**Staphylococcus aureus SAUSA300_1373, Ferredoxin [A0A0H2XJ27]**

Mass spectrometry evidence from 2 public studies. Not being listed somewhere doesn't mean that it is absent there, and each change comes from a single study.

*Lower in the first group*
  Staphylococcus aureus USA300 Lac (JE2) cells | 6 µM L15 (5 h) vs DMSO | 1.9× (n=4)
  Staphylococcus aureus JE2 (MRSA) cultures grown on agar | growth on bovine serum vs growth on BHI | 8.5× (n=5)
  Staphylococcus aureus JE2 (MRSA) cultures grown on agar | growth in milk vs growth on BHI | 10× (n=5)